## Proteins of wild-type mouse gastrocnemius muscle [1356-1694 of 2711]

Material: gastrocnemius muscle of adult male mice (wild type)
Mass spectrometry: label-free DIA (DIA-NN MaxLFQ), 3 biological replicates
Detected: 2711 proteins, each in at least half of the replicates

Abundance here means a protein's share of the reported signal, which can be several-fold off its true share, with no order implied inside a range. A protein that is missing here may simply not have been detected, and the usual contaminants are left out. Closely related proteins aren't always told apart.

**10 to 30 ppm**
gene	description
Abcb7	Iron-sulfur clusters transporter ABCB7, mitochondrial
Abcf1	ATP-binding cassette sub-family F member 1
Ablim2	Actin-binding LIM protein 2
Acaa1a	3-ketoacyl-CoA thiolase A, peroxisomal
Acacb	Acetyl-CoA carboxylase 2
Acot9	Acyl-coenzyme A thioesterase 9, mitochondrial
Acsl3	Fatty acid CoA ligase Acsl3
Acsl4	Long-chain-fatty-acid--CoA ligase 4
Actn4	Alpha-actinin-4
Acy1	Aminoacylase-1
Adhfe1	Hydroxyacid-oxoacid transhydrogenase, mitochondrial
Adi1	Acireductone dioxygenase
Adprhl1	Inactive ADP-ribosyltransferase ARH2
Afdn	Afadin
Afg3l2	Mitochondrial inner membrane m-AAA protease component AFG3L2
Agpat1	1-acyl-sn-glycerol-3-phosphate acyltransferase alpha
Aip	AH receptor-interacting protein
Akap1	A-kinase anchor protein 1, mitochondrial
Aldh5a1	Succinate-semialdehyde dehydrogenase, mitochondrial
Anp32a	Acidic leucine-rich nuclear phosphoprotein 32 family member A
Aoc3	Amine oxidase [copper-containing] 3
Ap2a1	AP-2 complex subunit alpha-1
Apoh	Beta-2-glycoprotein 1
Arcn1	Coatomer subunit delta
Arf5	ADP-ribosylation factor 5
Arl3	ADP-ribosylation factor-like protein 3
As3mt	Arsenite methyltransferase
Atp1b3	Sodium/potassium-transporting ATPase subunit beta-3
Atp6v1a	V-type proton ATPase catalytic subunit A
Atp6v1b2	V-type proton ATPase subunit B, brain isoform
B2m	Beta-2-microglobulin
Bag2	BAG family molecular chaperone regulator 2
Bag6	Large proline-rich protein BAG6
Bcam	Basal cell adhesion molecule
Bckdk	Branched-chain alpha-ketoacid dehydrogenase kinase
Bcl2l13	Bcl-2-like protein 13
Bcs1l	Mitochondrial chaperone BCS1
Bola1	BolA-like protein 1
Btf3l4	Transcription factor BTF3 homolog 4
Bzw1	eIF5-mimic protein 2
Ca1	Carbonic anhydrase 1
Cacng1	Voltage-dependent calcium channel gamma-1 subunit
Camk2b	Calcium/calmodulin-dependent protein kinase type II subunit beta
Cand1	Cullin-associated NEDD8-dissociated protein 1
Cap1	Adenylyl cyclase-associated protein 1
Cav2	Caveolin-2
Ccdc124	Coiled-coil domain-containing protein 124
Cd151	CD151 antigen
Cdc34	Ubiquitin-conjugating enzyme E2 R1
Cdv3	Protein CDV3
Cenpv	Centromere protein V
Cfb	Complement factor B
Cfl1	Cofilin-1
Chmp1b2	Charged multivesicular body protein 1B2
Clcn1	Chloride channel protein 1
Clic1	Chloride intracellular channel protein 1
Clic5	Chloride intracellular channel protein 5
Clta	Clathrin light chain A
Cltb	Clathrin light chain B
Cluh	Clustered mitochondria protein homolog
Cnn1	Calponin-1
Cnp	2',3'-cyclic-nucleotide 3'-phosphodiesterase
Cnrip1	CB1 cannabinoid receptor-interacting protein 1
Coa3	Cytochrome c oxidase assembly factor 3 homolog, mitochondrial
Cobl	Protein cordon-bleu
Copb2	Coatomer subunit beta'
Copg1	Coatomer subunit gamma-1
Coq5	2-methoxy-6-polyprenyl-1,4-benzoquinol methylase, mitochondrial
Cp	Ceruloplasmin
Crip2	Cysteine-rich protein 2
Crk	Adapter molecule crk
Csrp1	Cysteine and glycine-rich protein 1
Ctbp1	C-terminal-binding protein 1
Ctps1	CTP synthase 1
Cul2	Cullin-2
Cul3	Cullin-3
Cul4a	Cullin-4A
Dag1	Dystroglycan 1
Dcaf6	DDB1- and CUL4-associated factor 6
Dcaf8	DDB1- and CUL4-associated factor 8
Dctn1	Dynactin subunit 1
Dctn3	Dynactin subunit 3
Dctn4	Dynactin subunit 4
Derl1	Derlin-1
Dnaja4	DnaJ homolog subfamily A member 4
Dnajc11	DnaJ homolog subfamily C member 11
Dnm1/Dnm2	Dynamin-1
Dnm2	Dynamin-2
Dpysl3	Dihydropyrimidinase-related protein 3
Drg2	Developmentally-regulated GTP-binding protein 2
Dst	Dystonin
Dync1i2	Cytoplasmic dynein 1 intermediate chain 2
Dynlrb1	Dynein light chain roadblock-type 1
Ecsit	Evolutionarily conserved signaling intermediate in Toll pathway, mitochondrial
Eepd1	Endonuclease/exonuclease/phosphatase family domain-containing protein 1
Ehbp1l1	EH domain-binding protein 1-like protein 1
Eif1/Eif1b	Eukaryotic translation initiation factor 1
Eif3i	Eukaryotic translation initiation factor 3 subunit I
Eif3l	Eukaryotic translation initiation factor 3 subunit L
Eif4g2	Eukaryotic translation initiation factor 4 gamma 2
Eif5	Eukaryotic translation initiation factor 5
Eif6	Eukaryotic translation initiation factor 6
Elavl1	ELAV-like protein 1
Emc2	ER membrane protein complex subunit 2
Emc7	Endoplasmic reticulum membrane protein complex subunit 7
Ephx1	Epoxide hydrolase 1
Erp29	Endoplasmic reticulum resident protein 29
Esyt1	Extended synaptotagmin-1
Etf1	Eukaryotic peptide chain release factor subunit 1
F13a1	Coagulation factor XIII A chain
Faf1	FAS-associated factor 1
Fasn	Fatty acid synthase
Fbln5	Fibulin-5
Fdps	Farnesyl pyrophosphate synthase
Fem1aa	Protein fem-1 homolog A-A
Fermt2	Fermitin family homolog 2
Fetub	Fetuin-B
Fitm2	Acyl-coenzyme A diphosphatase FITM2
Flad1	FAD synthase
Gfm2	Ribosome-releasing factor 2, mitochondrial
Ggct	Gamma-glutamylcyclotransferase
Glrx5	Glutaredoxin-related protein 5, mitochondrial
Gpcpd1	Glycerophosphocholine phosphodiesterase GPCPD1
Gsk3b	Glycogen synthase kinase-3 beta
Gspt1	Eukaryotic peptide chain release factor GTP-binding subunit ERF3A
Gstm4	Glutathione S-transferase Mu 4
H2az1/H2az2	Histone H2A.Z
H6pd	GDH/6PGL endoplasmic bifunctional protein
Hars2	Histidine--tRNA ligase, mitochondrial
Hif1an	Hypoxia-inducible factor 1-alpha inhibitor
Hint3	Adenosine 5'-monophosphoramidase HINT3
Hmox2	Heme oxygenase 2
Hnrnpa1	Heterogeneous nuclear ribonucleoprotein A1
Hnrnpc	Heterogeneous nuclear ribonucleoproteins C1/C2
Hnrnpd	Heterogeneous nuclear ribonucleoprotein D0
Hnrnpf	Heterogeneous nuclear ribonucleoprotein F
Hnrnph2	Heterogeneous nuclear ribonucleoprotein H2
Hnrnpl	Heterogeneous nuclear ribonucleoprotein L
Hp1bp3	Heterochromatin protein 1-binding protein 3
Hrg	Histidine-rich glycoprotein
Htra2	Serine protease HTRA2, mitochondrial
Hyou1	Hypoxia up-regulated protein 1
Igkv6-17	Immunoglobulin kappa chain variable 6-17
Ipo7	Importin-7
Isca2	Iron-sulfur cluster assembly 2 homolog, mitochondrial
Isoc2a	Isochorismatase domain-containing protein 2A
Itih1	Inter-alpha-trypsin inhibitor heavy chain H1
Itih3	Inter-alpha-trypsin inhibitor heavy chain H3
Khdrbs1	KH domain-containing, RNA-binding, signal transduction-associated protein 1
Khsrp	Far upstream element-binding protein 2
Klc2	Kinesin light chain 2
Kpna6	Importin subunit alpha-7
Lama4	Laminin subunit alpha-4
Lancl2	LanC-like protein 2
Lars2	Probable leucine--tRNA ligase, mitochondrial
Lcp1	Plastin-2
Lgalsl	Galectin-related protein
Lims2/Lims1	LIM and senescent cell antigen-like-containing domain protein 2
Lin7c	Protein lin-7 homolog C
Lmod3	Leiomodin-3
Lnpep	Leucyl-cystinyl aminopeptidase
Lrpap1	Alpha-2-macroglobulin receptor-associated protein
Lrrc47	Leucine-rich repeat-containing protein 47
Lrrc59	Leucine-rich repeat-containing protein 59
Magt1	Dolichyl-diphosphooligosaccharide--protein glycosyltransferase subunit MAGT1
Man2a2	Alpha-mannosidase 2x
Map7d1	MAP7 domain-containing protein 1
Mapk3	Mitogen-activated protein kinase 3
Mapk9	Mitogen-activated protein kinase 9
Mccc1	Methylcrotonoyl-CoA carboxylase subunit alpha, mitochondrial
Mccc2	Methylcrotonoyl-CoA carboxylase beta chain, mitochondrial
Mettl21c	Protein-lysine methyltransferase METTL21C
Mipep	Mitochondrial intermediate peptidase
Mlf1	Myeloid leukemia factor 1
Mlip	Muscular LMNA-interacting protein
Mob2	MOB kinase activator 2
Mri1	Methylthioribose-1-phosphate isomerase
Mrpl13	Large ribosomal subunit protein uL13m
Mrpl17	Large ribosomal subunit protein bL17m
Mrpl24	Large ribosomal subunit protein uL24m
Mrpl37	Large ribosomal subunit protein mL37
Mrps27	Small ribosomal subunit protein mS27
Myl12b	Myosin regulatory light chain 12B
Myo18a	Unconventional myosin-XVIIIa
Naa15	N-alpha-acetyltransferase 15, NatA auxiliary subunit
Nap1l1	Nucleosome assembly protein 1-like 1
Napg	Gamma-soluble NSF attachment protein
Naprt	Nicotinate phosphoribosyltransferase
Naxd	ATP-dependent (S)-NAD(P)H-hydrate dehydratase
Nceh1	Neutral cholesterol ester hydrolase 1
Ncln	BOS complex subunit NCLN
Ndrg1	Protein NDRG1
Ndufa3	NADH dehydrogenase [ubiquinone] 1 alpha subcomplex subunit 3
Ndufaf3	NADH dehydrogenase [ubiquinone] 1 alpha subcomplex assembly factor 3
Nefh	Neurofilament heavy polypeptide
Nek9	Serine/threonine-protein kinase Nek9
Nfs1	Cysteine desulfurase
Nfu1	NFU1 iron-sulfur cluster scaffold homolog, mitochondrial
Nid2	Nidogen-2
Nit1	Deaminated glutathione amidase
Nlrx1	NLR family member X1
Nmt1	Glycylpeptide N-tetradecanoyltransferase 1
Nomo1	BOS complex subunit NOMO1
Nos1	Nitric oxide synthase 1
Nucb1	Nucleobindin-1
Nudt3	Diphosphoinositol polyphosphate phosphohydrolase 1
Ociad1	OCIA domain-containing protein 1
Ogt	UDP-N-acetylglucosamine--peptide N-acetylglucosaminyltransferase 110 kDa subunit
P03987	Ig gamma-3 chain C region
P06330	Ig heavy chain V region AC38 205.12
Pabpc1	Polyadenylate-binding protein 1
Paip1	Polyadenylate-binding protein-interacting protein 1
Pank4	4'-phosphopantetheine phosphatase
Parp3	Protein mono-ADP-ribosyltransferase PARP3
Pcyt2	Ethanolamine-phosphate cytidylyltransferase
Pdap1	28 kDa heat- and acid-stable phosphoprotein
Pdia4	Protein disulfide-isomerase A4
Pfdn2	Prefoldin subunit 2
Pfdn6	Prefoldin subunit 6
Pgm3	Phosphoacetylglucosamine mutase
Pgrmc2	Membrane-associated progesterone receptor component 2
Phykpl	5-phosphohydroxy-L-lysine phospho-lyase
Pitrm1	Presequence protease, mitochondrial
Pla2g7	Platelet-activating factor acetylhydrolase
Plin3	Perilipin-3
Pm20d2	Xaa-Arg dipeptidase
Postn	Periostin
Ppid	Peptidyl-prolyl cis-trans isomerase D
Ppm1a	Protein phosphatase 1A
Ppme1	Protein phosphatase methylesterase 1
Ppp2r5a	Serine/threonine-protein phosphatase 2A 56 kDa regulatory subunit alpha isoform
Pptc7	Protein phosphatase PTC7 homolog
Prkab2	5'-AMP-activated protein kinase subunit beta-2
Prkag3	5'-AMP-activated protein kinase subunit gamma-3
Prkca	Protein kinase C alpha type
Prkcq	Protein kinase C theta type
Prkcsh	Glucosidase 2 subunit beta
Prmt1	Protein arginine N-methyltransferase 1
Prodh	Proline dehydrogenase 1, mitochondrial
Prpf19	Pre-mRNA-processing factor 19
Prph	Peripherin
Psmd5	26S proteasome non-ATPase regulatory subunit 5
Psmd6	26S proteasome non-ATPase regulatory subunit 6
Psph	Phosphoserine phosphatase
Ptcd3	Small ribosomal subunit protein mS39
Ptges3l	Putative protein PTGES3L
Ptgr3	Prostaglandin reductase-3
Ptpa	Serine/threonine-protein phosphatase 2A activator
Ptpn11	Tyrosine-protein phosphatase non-receptor type 11
Pxn	Paxillin
Q8VE95	UPF0598 protein C8orf82 homolog
Rab14	Ras-related protein Rab-14
Rab21	Ras-related protein Rab-21
Rab3a	Ras-related protein Rab-3A
Rab5a	Ras-related protein Rab-5A
Ranbp1	Ran-specific GTPase-activating protein
Rap2c	Ras-related protein Rap-2c
Rbbp4/Rbbp7	Histone-binding protein RBBP4
Rbm24/Rbm38	RNA-binding protein 24
Rbm3	RNA-binding protein 3
Rbmxl1	RNA binding motif protein, X-linked-like-1
Rcsd1	CapZ-interacting protein
Rmdn1	Regulator of microtubule dynamics protein 1
Rnf114	E3 ubiquitin-protein ligase RNF114
Rpia	Ribose-5-phosphate isomerase
Rpl32	Large ribosomal subunit protein eL32
Rps17	Small ribosomal subunit protein eS17
Rps24	Small ribosomal subunit protein eS24
Rps26	Small ribosomal subunit protein eS26
Rras	Ras-related protein R-Ras
Ruvbl1	RuvB-like 1
S100a10	Protein S100-A10
Samhd1	Deoxynucleoside triphosphate triphosphohydrolase SAMHD1
Sec22b	Vesicle-trafficking protein SEC22b
Sec23a	Protein transport protein Sec23A
Sec61b	Protein transport protein Sec61 subunit beta
Sephs1	Selenide, water dikinase 1
Septin11	Septin-11
Serpinh1	Serpin H1
Sfpq	Splicing factor, proline- and glutamine-rich
Shmt1	Serine hydroxymethyltransferase, cytosolic
Shmt2	Serine hydroxymethyltransferase, mitochondrial
Sirt5	NAD-dependent protein deacylase sirtuin-5, mitochondrial
Slc16a1	Monocarboxylate transporter 1
Slc25a42	Mitochondrial coenzyme A transporter SLC25A42
Slc41a3	Solute carrier family 41 member 3
Slmap	Sarcolemmal membrane-associated protein
Snu13	NHP2-like protein 1
Snx2	Sorting nexin-2
Sorbs1	Sorbin and SH3 domain-containing protein 1
Spg7	Mitochondrial inner membrane m-AAA protease component paraplegin
Sqstm1	Sequestosome-1
Srpra	Signal recognition particle receptor subunit alpha
Srprb	Signal recognition particle receptor subunit beta
Ssr4	Translocon-associated protein subunit delta
Stoml2	Stomatin-like protein 2, mitochondrial
Sync	Syncoilin
Tardbp	TAR DNA-binding protein 43
Tbc1d9b	TBC1 domain family member 9B
Tbcb	Tubulin-folding cofactor B
Tcea1	Transcription elongation factor A protein 1
Tgfbi	Transforming growth factor-beta-induced protein ig-h3
Thbs4	Thrombospondin-4
Thtpa	Thiamine-triphosphatase
Timm10	Mitochondrial import inner membrane translocase subunit Tim10
Timm44	Mitochondrial import inner membrane translocase subunit TIM44
Tiprl	TIP41-like protein
Tm9sf3	Transmembrane 9 superfamily member 3
Tmed10	Transmembrane emp24 domain-containing protein 10
Tmed5	Transmembrane emp24 domain-containing protein 5
Tmed9	Transmembrane emp24 domain-containing protein 9
Tmem38b	Trimeric intracellular cation channel type B
Tmx2	Thioredoxin-related transmembrane protein 2
Tom1l2	TOM1-like protein 2
Tomm40l	Mitochondrial import receptor subunit TOM40B
Tomm70	Mitochondrial import receptor subunit TOM70
Tpm4	Tropomyosin alpha-4 chain
Trappc3	Trafficking protein particle complex subunit 3
Tsfm	Elongation factor Ts, mitochondrial
Tsg101	Tumor susceptibility gene 101 protein
Twf1/Twf2	Twinfilin-1
Txndc12	Thioredoxin domain-containing protein 12
Txndc5	Thioredoxin domain-containing protein 5
Ube2i	SUMO-conjugating enzyme UBC9
Ube2r2	Ubiquitin-conjugating enzyme E2 R2
Ubl5	Ubiquitin-like protein 5
Upf1	Regulator of nonsense transcripts 1
Usp15	Ubiquitin carboxyl-terminal hydrolase 15
Usp4	Ubiquitin carboxyl-terminal hydrolase 4
Usp47	Ubiquitin carboxyl-terminal hydrolase 47
Vbp1	Prefoldin subunit 3
Vkorc1l1	Vitamin K epoxide reductase complex subunit 1-like protein 1
Vps26a	Vacuolar protein sorting-associated protein 26A
Vtn	Vitronectin
Wbp2	WW domain-binding protein 2
Wfs1	Wolframin
Xdh	Xanthine dehydrogenase/oxidase
Ykt6	Synaptobrevin homolog YKT6
Ywhaq	14-3-3 protein theta